# SPARCL1 (SPARC like 1), Sus scrofa

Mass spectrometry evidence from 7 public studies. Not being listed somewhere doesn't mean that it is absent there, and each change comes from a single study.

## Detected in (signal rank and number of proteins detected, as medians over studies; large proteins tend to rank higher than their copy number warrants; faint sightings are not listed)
cerebrospinal fluid	#98 of 740 (1 study)
granulosa cells	#280 of 3100 (1 study)
anterior pituitary cells	#670 of 6400 (1 study)
lung	#1400 of 6100 (1 study)
caudate nucleus	#2100 of 5100 (1 study)
cerebral cortex	#2100 of 4600 (1 study)
pituitary gland	#2700 of 6400 (1 study)
left atrium	#2500 of 5200 (1 study)
right atrium	#2600 of 5200 (1 study)
left ventricle	#2700 of 5000 (1 study)
right ventricle	#2700 of 5000 (1 study)
lung	#2900 of 4600 (1 study)